Title: Alanine dehydrogenase (ald) in Bacillus subtilis [Q08352]

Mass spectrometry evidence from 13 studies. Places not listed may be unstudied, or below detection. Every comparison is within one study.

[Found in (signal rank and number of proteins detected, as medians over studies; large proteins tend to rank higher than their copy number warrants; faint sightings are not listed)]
* cultured cells; rank 120 of 1700 (7 studies, 49 to 380)
* pellicle biofilm; rank 270 of 2500 (1 study)
* spores; rank 460 of 1500 (2 studies, 360 to 560)
* spores and germinating cells; rank 820 of 1500 (1 study)

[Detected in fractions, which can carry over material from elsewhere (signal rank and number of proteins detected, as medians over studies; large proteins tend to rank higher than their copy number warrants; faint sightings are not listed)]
* cultured cells, soluble fraction; rank 180 of 1700 (1 study)
* cultured cells, cytosol; rank 150 of 930 (2 studies, 16 to 280)

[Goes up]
* 3% ethanol (60 min) vs untreated, in Bacillus subtilis PY79 wild-type cells: 3.3-fold (n=3)
* 3% ethanol (60 min) vs untreated, in stressosome deletion strain, in Bacillus subtilis PY79 cells with clean deletion of rsbRA-rsbS and all other stressosome components: 2.4-fold (n=3)
* 3% ethanol (60 min) vs untreated, in rsbRA/rsbS stop-codon strain, in Bacillus subtilis PY79 cells with stop codons in rsbRA and rsbS and deletion of other stressosome components: 1.7-fold (n=3)
* 60 min at 54 °C vs before heat shock, wild type, in Bacillus subtilis cultures grown in LB medium at 37 °C: 3.2-fold (n=3)
* 60 min at 54 °C vs before heat shock, ymcA deletion, in Bacillus subtilis cultures grown in LB medium at 37 °C: 1.7-fold (n=3)
* transition phase vs late exponential phase, wild type, in Bacillus subtilis 168 cells grown in LB: 2.1-fold (n=4)
* transition phase vs late exponential phase, ymcA deletion, in Bacillus subtilis 168 cells grown in LB: 4.7-fold (n=4)
* transition phase vs late exponential phase, (p)ppGpp0 mutant, in Bacillus subtilis 168 cells grown in LB: 2.7-fold (n=4)
* transition phase vs late exponential phase, (p)ppGpp0 ymcA double mutant, in Bacillus subtilis 168 cells grown in LB: 4.3-fold (n=4)
* 20 h vs 8 h of biofilm growth, in pellicle biofilm of Bacillus subtilis NCIB 3610: 2.1-fold (n=3)
* 32 h vs 8 h of biofilm growth, in pellicle biofilm of Bacillus subtilis NCIB 3610: 3-fold (n=3)

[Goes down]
* ymcA deletion vs wild type, late exponential phase, in Bacillus subtilis 168 cells grown in LB: 2.2-fold (n=4)
* ymcA deletion vs (p)ppGpp0 parent, late exponential phase, in Bacillus subtilis 168 cells grown in LB: 3.1-fold (n=4)